== Macaca fascicularis Macaca fascicularis brain cDNA clone: QmoA-11142, similar to human peptidase (mitochondrial processing) beta (PMPCB), mRNA, RefSeq: NM_004279.1 (A0A2K5TSZ1) ==

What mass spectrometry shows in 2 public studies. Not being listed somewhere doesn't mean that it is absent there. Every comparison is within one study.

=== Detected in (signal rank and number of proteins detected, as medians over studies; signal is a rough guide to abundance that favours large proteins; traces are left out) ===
sperm  no. 860 of 1500 (1 study)
cerebral cortex  no. 2100 of 5300 (1 study)
spinal cord  no. 3500 of 5200 (1 study)